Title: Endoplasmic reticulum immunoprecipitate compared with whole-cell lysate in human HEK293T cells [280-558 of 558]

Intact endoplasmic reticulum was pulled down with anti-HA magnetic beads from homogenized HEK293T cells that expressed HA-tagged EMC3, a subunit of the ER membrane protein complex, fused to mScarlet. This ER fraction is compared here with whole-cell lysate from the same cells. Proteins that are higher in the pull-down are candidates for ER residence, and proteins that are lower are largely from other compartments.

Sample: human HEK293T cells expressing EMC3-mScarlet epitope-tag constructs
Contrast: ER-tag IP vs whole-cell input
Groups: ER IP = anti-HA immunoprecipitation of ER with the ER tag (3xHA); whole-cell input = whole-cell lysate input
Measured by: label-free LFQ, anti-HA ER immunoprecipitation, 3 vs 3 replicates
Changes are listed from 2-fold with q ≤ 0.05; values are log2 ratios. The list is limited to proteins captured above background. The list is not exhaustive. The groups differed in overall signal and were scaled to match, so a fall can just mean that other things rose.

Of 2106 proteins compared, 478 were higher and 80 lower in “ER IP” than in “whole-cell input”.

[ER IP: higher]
TMCO1 – Calcium load-activated calcium channel	+4.6, 3/3 agree
SRPRA – Signal recognition particle receptor subunit alpha	+4.6, 3/3 agree
STX18 – Syntaxin-18	+4.5, 3/3 agree
DAD1 – Dolichyl-diphosphooligosaccharide--protein glycosyltransferase subunit DAD1	+4.5, 3/3 agree
SOAT1 – Sterol O-acyltransferase 1	+4.5, 3/3 agree
ERMP1 – Endoplasmic reticulum metallopeptidase 1	+4.4, 3/3 agree
UFL1 – E3 UFM1-protein ligase 1	+4.4, 3/3 agree
PRDX4 – Peroxiredoxin-4	+4.4, 3/3 agree
CALU – Calumenin	+4.4, 3/3 agree
DEGS1 – Sphingolipid delta(4)-desaturase DES1	+4.4, 3/3 agree
TMEM43 – Transmembrane protein 43	+4.4, 3/3 agree
NSDHL – Sterol-4-alpha-carboxylate 3-dehydrogenase, decarboxylating	+4.4, 3/3 agree
FKBP10 – Peptidyl-prolyl cis-trans isomerase FKBP10	+4.4, 3/3 agree
FAF2 – FAS-associated factor 2	+4.4, 3/3 agree
CAT – Catalase	+4.4, 3/3 agree
SEC63 – Translocation protein SEC63 homolog	+4.3, 3/3 agree
SSR1 – Translocon-associated protein subunit alpha	+4.3, 3/3 agree
ACAA1 – 3-ketoacyl-CoA thiolase, peroxisomal	+4.2, 3/3 agree
SRPRB – Signal recognition particle receptor subunit beta	+4.2, 3/3 agree
BCAP31 – B-cell receptor-associated protein 31	+4.2, 3/3 agree
FKBP2 – Peptidyl-prolyl cis-trans isomerase FKBP2	+4.2, 3/3 agree
KTN1 – Kinectin	+4.2, 3/3 agree
GPR180 – Integral membrane protein GPR180	+4.2, 3/3 agree
ITPR3 – Inositol 1,4,5-trisphosphate-gated calcium channel ITPR3	+4.2, 3/3 agree
PECR – Peroxisomal trans-2-enoyl-CoA reductase	+4.2, 3/3 agree
HSPA13 – Heat shock 70 kDa protein 13	+4.2, 3/3 agree
AGPS – Alkyldihydroxyacetonephosphate synthase, peroxisomal	+4.2, 3/3 agree
MESD – LRP chaperone MESD	+4.2, 3/3 agree
CKAP4 – Cytoskeleton-associated protein 4	+4.2, 3/3 agree
CISD2 – CDGSH iron-sulfur domain-containing protein 2	+4.2, 3/3 agree
NUP210 – Nuclear pore membrane glycoprotein 210	+4.2, 3/3 agree
ESYT1 – Extended synaptotagmin-1	+4.1, 3/3 agree
TMEM109 – Voltage-gated monoatomic cation channel TMEM109	+4.1, 3/3 agree
ZW10 – Centromere/kinetochore protein zw10 homolog	+4.1, 3/3 agree
RTN4 – Reticulon-4	+4.1, 3/3 agree
ABCD3 – ATP-binding cassette sub-family D member 3	+4.1, 3/3 agree
CCDC47 – PAT complex subunit CCDC47	+4.1, 3/3 agree
PRKCSH – Glucosidase 2 subunit beta	+4.1, 3/3 agree
TMX1 – Thioredoxin-related transmembrane protein 1	+4.1, 3/3 agree
RCN1 – Reticulocalbin-1	+4.1, 3/3 agree
ERLIN2 – Erlin-2	+4.0, 3/3 agree
SSR4 – Translocon-associated protein subunit delta	+4.0, 3/3 agree
TMEM33 – Transmembrane protein 33	+3.9, 3/3 agree
PGRMC2 – Membrane-associated progesterone receptor component 2	+3.9, 3/3 agree
RCN2 – Reticulocalbin-2	+3.9, 3/3 agree
ERO1A – ERO1-like protein alpha	+3.9, 3/3 agree
FKBP8 – Peptidyl-prolyl cis-trans isomerase FKBP8	+3.9, 3/3 agree
NDC1 – Nucleoporin NDC1	+3.9, 3/3 agree
PGRMC1 – Membrane-associated progesterone receptor component 1	+3.9, 3/3 agree
STT3A – Dolichyl-diphosphooligosaccharide--protein glycosyltransferase subunit STT3A	+3.8, 3/3 agree
HMOX2 – Heme oxygenase 2	+3.8, 3/3 agree
PDIA4 – Protein disulfide-isomerase A4	+3.8, 3/3 agree
ERP29 – Endoplasmic reticulum resident protein 29	+3.8, 3/3 agree
CHID1 – Chitinase domain-containing protein 1	+3.8, 3/3 agree
P4HB – Protein disulfide-isomerase	+3.8, 3/3 agree
CALR – Calreticulin	+3.8, 3/3 agree
HSP90B1 – Endoplasmin	+3.7, 3/3 agree
VAPB – Vesicle-associated membrane protein-associated protein B/C	+3.7, 3/3 agree
SPCS3 – Signal peptidase complex subunit 3	+3.7, 3/3 agree
DDOST – Dolichyl-diphosphooligosaccharide--protein glycosyltransferase 48 kDa subunit	+3.7, 3/3 agree
CANX – Calnexin	+3.7, 3/3 agree
HSPA5 – Endoplasmic reticulum chaperone BiP	+3.7, 3/3 agree
RPN1 – Dolichyl-diphosphooligosaccharide--protein glycosyltransferase subunit 1	+3.7, 3/3 agree
DNAJC10 – DnaJ homolog subfamily C member 10	+3.7, 3/3 agree
APMAP – Adipocyte plasma membrane-associated protein	+3.7, 3/3 agree
HSD17B12 – Very-long-chain 3-oxoacyl-CoA reductase	+3.6, 3/3 agree
PDIA6 – Protein disulfide-isomerase A6	+3.6, 3/3 agree
HSD17B4 – Peroxisomal multifunctional enzyme type 2	+3.6, 3/3 agree
EMC8 – ER membrane protein complex subunit 8	+3.6, 3/3 agree
TXNDC12 – Thioredoxin domain-containing protein 12	+3.6, 3/3 agree
VAPA – Vesicle-associated membrane protein-associated protein A	+3.6, 3/3 agree
PDIA3 – Protein disulfide-isomerase A3	+3.6, 3/3 agree
ECI2 – Enoyl-CoA delta isomerase 2	+3.5, 3/3 agree
RPN2 – Dolichyl-diphosphooligosaccharide--protein glycosyltransferase subunit 2	+3.5, 3/3 agree
RPL37 – Large ribosomal subunit protein eL37	+3.5, 3/3 agree
ORMDL1/ORMDL2 – ORM1-like protein 1	+3.5, 3/3 agree
COMT – Catechol O-methyltransferase	+3.5, 3/3 agree
RAB6A – Ras-related protein Rab-6A	+3.5, 3/3 agree
CNPY2 – Protein canopy homolog 2	+3.5, 3/3 agree
TECR – Very-long-chain enoyl-CoA reductase	+3.4, 3/3 agree
CDS2 – Phosphatidate cytidylyltransferase 2	+3.4, 3/3 agree
HACD3 – Very-long-chain (3R)-3-hydroxyacyl-CoA dehydratase 3	+3.4, 3/3 agree
RAB2A – Ras-related protein Rab-2A	+3.4, 3/3 agree
GOLM1 – Golgi membrane protein 1	+3.4, 3/3 agree
SCFD1 – Sec1 family domain-containing protein 1	+3.4, 3/3 agree
ACSL1 – Long-chain-fatty-acid--CoA ligase 1	+3.4, 3/3 agree
TXNDC5 – Thioredoxin domain-containing protein 5	+3.3, 3/3 agree
GANAB – Neutral alpha-glucosidase AB	+3.3, 3/3 agree
MMGT1 – ER membrane protein complex subunit 5	+3.3, 3/3 agree
AAAS – Aladin	+3.3, 3/3 agree
HLA-C – HLA class I histocompatibility antigen, C alpha chain	+3.3, 3/3 agree
P4HA1 – Prolyl 4-hydroxylase subunit alpha-1	+3.3, 3/3 agree
SEC61B – Protein transport protein Sec61 subunit beta	+3.3, 3/3 agree
MTDH – Protein LYRIC	+3.3, 3/3 agree
SCP2 – Sterol carrier protein 2	+3.3, 3/3 agree
TMED3 – Transmembrane emp24 domain-containing protein 3	+3.2, 3/3 agree
EMC7 – Endoplasmic reticulum membrane protein complex subunit 7	+3.2, 3/3 agree
CYB5R3 – NADH-cytochrome b5 reductase 3	+3.2, 3/3 agree
RAB6B – Ras-related protein Rab-6B	+3.2, 3/3 agree
MYDGF – Myeloid-derived growth factor	+3.2, 3/3 agree
LRRC59 – Leucine-rich repeat-containing protein 59	+3.2, 3/3 agree
HYOU1 – Hypoxia up-regulated protein 1	+3.1, 3/3 agree
ANKLE2 – Ankyrin repeat and LEM domain-containing protein 2	+3.1, 3/3 agree
DNAJB11 – DnaJ homolog subfamily B member 11	+3.1, 3/3 agree
B3GLCT – Beta-1,3-glucosyltransferase	+3.1, 3/3 agree
SIGMAR1 – Sigma non-opioid intracellular receptor 1	+3.1, 3/3 agree
RPL35A – Large ribosomal subunit protein eL33	+3.1, 3/3 agree
SUMF2 – Inactive C-alpha-formylglycine-generating enzyme 2	+3.1, 3/3 agree
MANF – Mesencephalic astrocyte-derived neurotrophic factor	+3.1, 3/3 agree
LSG1 – Large subunit GTPase 1 homolog	+3.0, 3/3 agree
GLA – Alpha-galactosidase A	+3.0, 3/3 agree
EMD – Emerin	+3.0, 3/3 agree
SERPINH1 – Serpin H1	+2.9, 3/3 agree
EMC3 – ER membrane protein complex subunit 3	+2.9, 3/3 agree
TM9SF2 – Transmembrane 9 superfamily member 2	+2.9, 3/3 agree
NUDT19 – Acyl-coenzyme A diphosphatase NUDT19	+2.9, 3/3 agree
EMC1 – ER membrane protein complex subunit 1	+2.9, 3/3 agree
PPIB – Peptidyl-prolyl cis-trans isomerase B	+2.8, 3/3 agree
DDRGK1 – DDRGK domain-containing protein 1	+2.8, 3/3 agree
RAB7A – Ras-related protein Rab-7a	+2.8, 3/3 agree
CERS2 – Ceramide synthase 2	+2.6, 3/3 agree
GET3 – ATPase GET3	+2.6, 3/3 agree
HMGCL – Hydroxymethylglutaryl-CoA lyase, mitochondrial	+2.6, 3/3 agree
FUCA2 – Plasma alpha-L-fucosidase	+2.5, 3/3 agree
ATP6V1F – V-type proton ATPase subunit F	+2.5, 3/3 agree
HLA-A – HLA class I histocompatibility antigen, A alpha chain	+2.5, 3/3 agree
TTC1 – Tetratricopeptide repeat protein 1	+2.5, 3/3 agree
RPL11 – Large ribosomal subunit protein uL5	+2.5, 3/3 agree
PPT1 – Palmitoyl-protein thioesterase 1	+2.4, 3/3 agree
RAB10 – Ras-related protein Rab-10	+2.4, 3/3 agree
TOR1AIP1 – Torsin-1A-interacting protein 1	+2.4, 3/3 agree
ODR4 – Protein odr-4 homolog	+2.3, 3/3 agree
PTRH2 – Peptidyl-tRNA hydrolase 2, mitochondrial	+2.2, 3/3 agree
LGALS3BP – Galectin-3-binding protein	+2.1, 3/3 agree
GLG1 – Golgi apparatus protein 1	+2.1, 3/3 agree
EMC10 – ER membrane protein complex subunit 10	+2.1, 3/3 agree
RNASET2 – Ribonuclease T2	+2.1, 3/3 agree
RAB21 – Ras-related protein Rab-21	+2.0, 3/3 agree
ACSL4 – Long-chain-fatty-acid--CoA ligase 4	+2.0, 3/3 agree
STRIP1 – Striatin-interacting protein 1	+2.0, 3/3 agree
RAB5C – Ras-related protein Rab-5C	+2.0, 3/3 agree
PRRC2C – Protein PRRC2C	+1.9, 3/3 agree
ZC3H15 – Zinc finger CCCH domain-containing protein 15	+1.9, 3/3 agree
OSBP – Oxysterol-binding protein 1	+1.9, 3/3 agree
EMC2 – ER membrane protein complex subunit 2	+1.9, 3/3 agree
VCP – Transitional endoplasmic reticulum ATPase	+1.9, 3/3 agree
HSDL2 – Hydroxysteroid dehydrogenase-like protein 2	+1.8, 3/3 agree
ATAD1 – Outer mitochondrial transmembrane helix translocase	+1.8, 3/3 agree
LAMP2 – Lysosome-associated membrane glycoprotein 2	+1.8, 3/3 agree
HDLBP – Vigilin	+1.8, 3/3 agree
SMPD4 – Sphingomyelin phosphodiesterase 4	+1.8, 3/3 agree
RPL18A – Large ribosomal subunit protein eL20	+1.6, 3/3 agree
CCNB1 – G2/mitotic-specific cyclin-B1	+1.5, 3/3 agree
ARL8B – ADP-ribosylation factor-like protein 8B	+1.5, 3/3 agree
B4GAT1 – Beta-1,4-glucuronyltransferase 1	+1.4, 3/3 agree
RRBP1 – Ribosome-binding protein 1	+1.4, 3/3 agree
MAP4K4 – Mitogen-activated protein kinase kinase kinase kinase 4	+1.4, 3/3 agree
FAM3C – Protein FAM3C	+1.4, 3/3 agree
CTSB – Cathepsin B	+1.3, 3/3 agree
CISD1 – CDGSH iron-sulfur domain-containing protein 1	+1.3, 3/3 agree
BANF1 – Barrier-to-autointegration factor	+1.3, 3/3 agree
SND1 – Staphylococcal nuclease domain-containing protein 1	+1.3, 3/3 agree
MTARC1 – Mitochondrial amidoxime-reducing component 1	+1.2, 3/3 agree
NPLOC4 – Nuclear protein localization protein 4 homolog	+1.2, 3/3 agree
LAMTOR1 – Ragulator complex protein LAMTOR1	+1.2, 3/3 agree
MOV10 – Helicase MOV-10	+1.1, 3/3 agree

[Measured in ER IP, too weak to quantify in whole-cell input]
TOR1B – Torsin-1B	3/3 replicates
TMEM123 – Porimin	3/3 replicates
TGOLN2 – Trans-Golgi network integral membrane protein 2	3/3 replicates
TMEM131 – Transmembrane protein 131	3/3 replicates
CNPY4 – Protein canopy homolog 4	3/3 replicates
SCAP – Sterol regulatory element-binding protein cleavage-activating protein	3/3 replicates
NOMO2/NOMO3 – BOS complex subunit NOMO2	3/3 replicates
EHHADH – Peroxisomal bifunctional enzyme	3/3 replicates
CHPT1 – Cholinephosphotransferase 1	3/3 replicates
SELENOI – Ethanolaminephosphotransferase 1	3/3 replicates
RAB8B – Ras-related protein Rab-8B	3/3 replicates
RDH10 – Retinol dehydrogenase 10	3/3 replicates
POGLUT1 – Protein O-glucosyltransferase 1	3/3 replicates
SPRYD7 – SPRY domain-containing protein 7	3/3 replicates
PLD3 – 5'-3' exonuclease PLD3	3/3 replicates
FIS1 – Mitochondrial fission 1 protein	3/3 replicates
PIGA – Phosphatidylinositol N-acetylglucosaminyltransferase subunit A	3/3 replicates
ADAM17 – Disintegrin and metalloproteinase domain-containing protein 17	3/3 replicates
ABHD16A – Phosphatidylserine lipase ABHD16A	3/3 replicates
P3H4 – Endoplasmic reticulum protein SC65	3/3 replicates
SLC27A3 – Long-chain fatty acid transport protein 3	3/3 replicates
SLC37A4 – Glucose-6-phosphate exchanger SLC37A4	3/3 replicates
VEZT – Vezatin	3/3 replicates
TBC1D20 – TBC1 domain family member 20	3/3 replicates
INPP5K – Inositol polyphosphate 5-phosphatase K	3/3 replicates
SIKE1 – Suppressor of IKBKE 1	3/3 replicates
RUSF1 – RUS family member 1	3/3 replicates
FKBP14 – Peptidyl-prolyl cis-trans isomerase FKBP14	3/3 replicates
CDIPT – CDP-diacylglycerol--inositol 3-phosphatidyltransferase	3/3 replicates
TMEM68 – DGAT1/2-independent enzyme synthesizing storage lipids	3/3 replicates
DHDDS – Dehydrodolichyl diphosphate synthase complex subunit DHDDS	3/3 replicates
MTHFR – Methylenetetrahydrofolate reductase (NADPH)	3/3 replicates
GRAMD1A – Protein Aster-A	3/3 replicates
TAPBP – Tapasin	3/3 replicates
SQLE – Squalene monooxygenase	3/3 replicates
FGFR1OP2 – FGFR1 oncogene partner 2	3/3 replicates
XXYLT1 – Xyloside xylosyltransferase 1	3/3 replicates
NUS1 – Dehydrodolichyl diphosphate synthase complex subunit NUS1	3/3 replicates
ACOX3 – Peroxisomal acyl-coenzyme A oxidase 3	3/3 replicates
EDEM3 – ER degradation-enhancing alpha-mannosidase-like protein 3	3/3 replicates
HERPUD1 – Homocysteine-responsive endoplasmic reticulum-resident ubiquitin-like domain member 1 protein	3/3 replicates
TMBIM6 – Bax inhibitor 1	3/3 replicates
ARV1 – Protein ARV1	3/3 replicates
ALG13 – UDP-N-acetylglucosamine transferase subunit ALG13	3/3 replicates
RINT1 – RAD50-interacting protein 1	3/3 replicates
PARP16 – Protein mono-ADP-ribosyltransferase PARP16	3/3 replicates
B3GALNT2 – UDP-GalNAc:beta-1,3-N-acetylgalactosaminyltransferase 2	3/3 replicates
TMEM120B – Transmembrane protein 120B	3/3 replicates
ST7 – Suppressor of tumorigenicity 7 protein	3/3 replicates
RABAC1 – Prenylated Rab acceptor protein 1	3/3 replicates
DHRS13 – Dehydrogenase/reductase SDR family member 13	3/3 replicates
RAB33B/RAB33A – Ras-related protein Rab-33B	3/3 replicates
KCTD5 – BTB/POZ domain-containing protein KCTD5	3/3 replicates
DERL2 – Derlin-2	3/3 replicates
TAP1 – Antigen peptide transporter 1	3/3 replicates
TXNDC15 – Thioredoxin domain-containing protein 15	3/3 replicates
AFG3L2 – Mitochondrial inner membrane m-AAA protease component AFG3L2	3/3 replicates
MARCHF6 – E3 ubiquitin-protein ligase MARCHF6	3/3 replicates
RAB34 – Ras-related protein Rab-34	3/3 replicates
LPCAT4 – Lysophospholipid acyltransferase LPCAT4	3/3 replicates
CROT – Peroxisomal carnitine O-octanoyltransferase	3/3 replicates
HTATIP2 – Protein HTATIP2	3/3 replicates
RAB5B – Ras-related protein Rab-5B	3/3 replicates
ERO1B – ERO1-like protein beta	3/3 replicates
RTN2 – Reticulon-2	3/3 replicates
CERS4 – Ceramide synthase 4	3/3 replicates
POMT1 – Protein O-mannosyl-transferase 1	3/3 replicates
VRK2 – Serine/threonine-protein kinase VRK2	3/3 replicates
POMT2 – Protein O-mannosyl-transferase 2	3/3 replicates
OSBPL11 – Oxysterol-binding protein-related protein 11	3/3 replicates
STX17 – Syntaxin-17	3/3 replicates
TTC17 – Tetratricopeptide repeat protein 17	3/3 replicates
ERAP1 – Endoplasmic reticulum aminopeptidase 1	3/3 replicates
SLC35B2 – Adenosine 3'-phospho 5'-phosphosulfate transporter 1	3/3 replicates
POFUT2 – GDP-fucose protein O-fucosyltransferase 2	3/3 replicates
EOGT – EGF domain-specific O-linked N-acetylglucosamine transferase	3/3 replicates
TYSND1 – Peroxisomal leader peptide-processing protease	3/3 replicates
LAMB2 – Laminin subunit beta-2	3/3 replicates
DHRS3 – Short-chain dehydrogenase/reductase 3	3/3 replicates
FUT11 – GDP-fucose protein O-fucosyltransferase 4	3/3 replicates
DESI1 – Desumoylating isopeptidase 1	3/3 replicates
H6PD – GDH/6PGL endoplasmic bifunctional protein	3/3 replicates
TIMP1 – Metalloproteinase inhibitor 1	3/3 replicates
ZDHHC6 – Palmitoyltransferase ZDHHC6	3/3 replicates
PRKRA – Interferon-inducible double-stranded RNA-dependent protein kinase activator A	3/3 replicates
ABCD4 – Lysosomal cobalamin transporter ABCD4	3/3 replicates
FBN2 – Fibrillin-2	3/3 replicates
NAT14 – Probable N-acetyltransferase 14	3/3 replicates
FBXL20 – F-box/LRR-repeat protein 20	3/3 replicates
TMEM97 – Sigma intracellular receptor 2	3/3 replicates
SCARB2 – Lysosome membrane protein 2	3/3 replicates
RCE1 – CAAX prenyl protease 2	3/3 replicates
POMGNT2 – Protein O-linked-mannose beta-1,4-N-acetylglucosaminyltransferase 2	3/3 replicates
USP19 – Ubiquitin carboxyl-terminal hydrolase 19	3/3 replicates
BCHE – Cholinesterase	3/3 replicates
FNDC3B – Fibronectin type III domain-containing protein 3B	3/3 replicates
ABHD3 – Phospholipase ABHD3	3/3 replicates
BLTP2 – Bridge-like lipid transfer protein family member 2	3/3 replicates
LRIG2 – Leucine-rich repeats and immunoglobulin-like domains protein 2	3/3 replicates
GGT7 – Glutathione hydrolase 7	3/3 replicates
UBXN8 – UBX domain-containing protein 8	3/3 replicates
DGKE – Diacylglycerol kinase epsilon	3/3 replicates
MEGF8 – Multiple epidermal growth factor-like domains protein 8	3/3 replicates
UBE4A – Ubiquitin conjugation factor E4 A	3/3 replicates
ITPR1 – Inositol 1,4,5-trisphosphate-gated calcium channel ITPR1	3/3 replicates
LONP2 – Lon protease homolog 2, peroxisomal	3/3 replicates
SLC66A2 – Solute carrier family 66 member 2	3/3 replicates
DESI2 – Deubiquitinase DESI2	3/3 replicates
OSBPL9 – Oxysterol-binding protein-related protein 9	3/3 replicates
SLC38A10 – Solute carrier family 38 member 10	3/3 replicates
UNC93B1 – Protein unc-93 homolog B1	3/3 replicates
CANT1 – Soluble calcium-activated nucleotidase 1	3/3 replicates
PXDN – Peroxidasin homolog	3/3 replicates